# Sterol 24-C-methyltransferase erg6 (erg6) in Schizosaccharomyces pombe

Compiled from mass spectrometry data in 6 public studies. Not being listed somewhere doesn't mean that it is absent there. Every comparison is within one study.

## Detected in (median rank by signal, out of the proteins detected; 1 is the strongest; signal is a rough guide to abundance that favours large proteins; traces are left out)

- cultured cells; no. 240 of 1800 (4 studies, 180 to 290)

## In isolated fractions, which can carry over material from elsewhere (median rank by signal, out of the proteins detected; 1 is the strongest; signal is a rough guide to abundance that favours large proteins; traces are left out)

- cultured cells, culture medium; no. 110 of 2800 (1 study)

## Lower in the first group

- Schizosaccharomyces pombe whole-cell lysates | phosphate-free medium for 24 h vs before starvation | 1.4-fold
- culture medium of Schizosaccharomyces pombe cells grown in defined synthetic medium for 12 h | phosphate starvation for 12 h vs phosphate-replete medium | 2-fold (n=3)